UBA2C – UBP1-associated protein 2C in Arabidopsis thaliana

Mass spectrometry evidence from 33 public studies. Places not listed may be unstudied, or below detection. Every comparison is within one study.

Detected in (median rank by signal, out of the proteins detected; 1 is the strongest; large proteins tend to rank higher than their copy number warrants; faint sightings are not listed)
mature pollen  no. 840 of 3700 (1 study)
seed  no. 1800 of 4600 (2 studies, 920 to 2600)
cultured cells  no. 1900 of 3500 (3 studies, 890 to 2100)
root  no. 2700 of 6600 (5 studies, 1200 to 5200)
cell suspension culture  no. 2300 of 4800 (1 study)
seedling  no. 2400 of 5000 (12 studies, middle half 2100 to 2600)
leaf epidermis  no. 2300 of 3700 (1 study)
whole plant  no. 3200 of 6500 (3 studies, 1300 to 3700)
shoot  no. 3200 of 5200 (4 studies, 2500 to 3700)

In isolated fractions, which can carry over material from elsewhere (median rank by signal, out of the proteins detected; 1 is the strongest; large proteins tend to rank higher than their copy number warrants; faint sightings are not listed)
cell suspension culture, soluble fraction  no. 1500 of 6000 (1 study)

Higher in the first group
carbon starvation vs control with carbon [Arabidopsis thaliana Col-0 plants]: 4-fold (n=4)

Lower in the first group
lincomycin vs untreated, in Col-0 [6-day-old Arabidopsis thaliana Col-0 seedlings]: quantified only in Col-0 control (n=3)
nitrogen starvation vs control with nitrogen [Arabidopsis thaliana Col-0 plants]: 4.2-fold (n=4)
nitrogen starvation vs control with nitrogen, in atg5 knockout [Arabidopsis thaliana plants]: 7-fold (n=4)
nitrogen starvation vs control with nitrogen, in atg7 knockout [Arabidopsis thaliana plants]: 3.1-fold (n=4)
nitrogen starvation vs control with nitrogen, in atg8 nine-gene mutant [Arabidopsis thaliana plants]: 1.9-fold (n=4)

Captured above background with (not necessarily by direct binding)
U1 snRNA pull-down vs lacZ control oligonucleotide [formaldehyde-crosslinked seedlings of Arabidopsis thaliana, snRNA pull-downs with biotinylated antisense oligonucleotides]: quantified only in U1 snRNA (n=3)
GFP-AGO1 pull-down vs Col-0 (no GFP) control pull-down, both after 1 h at 37°C [anti-GFP pull-downs from Arabidopsis thaliana seedlings]: 4.3-fold (n=4)
AtGRP7 RNA bait pull-down vs empty beads [AtGRP7 RNA-bait pull-downs from nuclear protein extract of Arabidopsis thaliana seedlings vs empty-bead pull-downs from nuclear protein extract of Arabidopsis thaliana seedlings]: quantified only in AtGRP7 RNA bait (n=4)
pri-miR159a stem-loop RNA pull-down vs empty beads [streptavidin bead pull-downs of nucleoplasmic extracts from aerial parts of 14-day-old Arabidopsis thaliana Col-0 plants]: 20-fold (n=4)